Title: Rattus norvegicus Uggt2, Uncharacterized protein

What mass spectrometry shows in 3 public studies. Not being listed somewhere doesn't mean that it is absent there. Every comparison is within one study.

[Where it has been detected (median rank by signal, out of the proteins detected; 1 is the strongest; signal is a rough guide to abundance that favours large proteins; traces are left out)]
- bone marrow mesenchymal stromal cells; #2700 of 7300 (1 study)
- spermatids; #2500 of 4200 (1 study)
- spermatocytes; #2600 of 4300 (1 study)
- Sertoli cells; #3100 of 4400 (1 study)

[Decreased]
- membrane-enriched fraction of rat L6 myoblast cell line differentiated into myotubes; 7-day myotubes vs undifferentiated myoblasts: 1.4× (n=3)